# Crystallin, gamma M4 (crygm4) in Danio rerio

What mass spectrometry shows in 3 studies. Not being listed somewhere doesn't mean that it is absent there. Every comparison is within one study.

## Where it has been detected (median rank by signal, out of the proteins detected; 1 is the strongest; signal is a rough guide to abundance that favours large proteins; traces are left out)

- eye; #51 of 1700 (2 studies, 48 to 54)

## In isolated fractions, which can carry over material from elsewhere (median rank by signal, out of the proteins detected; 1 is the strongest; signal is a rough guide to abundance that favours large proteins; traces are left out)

- lens, nucleus; #4 of 1500 (1 study)
- lens, cortex; #11 of 1600 (1 study)

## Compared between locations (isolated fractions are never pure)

- lens nucleus vs lens cortex [lens of adult wild-type AB zebrafish]: 2.3x higher (n=3)